# CLTB (Clathrin light chain) in Chlorocebus sabaeus [A0A0D9RAG9]

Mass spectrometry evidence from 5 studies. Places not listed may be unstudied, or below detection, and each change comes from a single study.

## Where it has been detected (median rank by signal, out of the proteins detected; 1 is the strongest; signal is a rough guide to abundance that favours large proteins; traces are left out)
- COS-7 cells: rank 990 of 7900 (1 study)
- Vero E6 cells: rank 800 of 5100 (2 studies, 180 to 1400)
- Vero E6 cells (Chlorocebus sabaeus with Severe acute respiratory syndrome coronavirus 2): rank 1100 of 4300 (4 studies, 180 to 1300)